## Rap1 GTPase-GDP dissociation stimulator 1 (RAP1GDS1) in Gallus gallus

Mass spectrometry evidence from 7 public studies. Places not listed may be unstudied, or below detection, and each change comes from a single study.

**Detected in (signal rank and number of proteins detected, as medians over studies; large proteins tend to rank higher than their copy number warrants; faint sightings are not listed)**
brain [#250 of 6300 (1 study)]
DT40 cells [#770 of 5100 (2 studies, 680 to 860)]
midbrain [#1200 of 5800 (1 study)]
bursa of Fabricius (Gallus gallus with Reticuloendotheliosis virus) [#2200 of 5600 (1 study)]
liver [#1700 of 3300 (2 studies, 700 to 2700)]